PA14_68080, Putative amino acid ABC transporter, permease protein in Pseudomonas aeruginosa

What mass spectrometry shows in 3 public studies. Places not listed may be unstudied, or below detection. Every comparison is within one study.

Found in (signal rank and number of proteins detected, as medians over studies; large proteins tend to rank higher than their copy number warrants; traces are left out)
- pellicle biofilm	rank 880 of 1800 (1 study)
- cultured cells	rank 2600 of 4400 (1 study)

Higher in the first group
- 3 h vs 1 h of growth — Pseudomonas aeruginosa PA14 liquid cultures — 2.5× (n=4)
- 6 h vs 1 h of growth — Pseudomonas aeruginosa PA14 liquid cultures — 2.4× (n=4)
- 10 h vs 1 h of growth — Pseudomonas aeruginosa PA14 liquid cultures — 2.7× (n=4)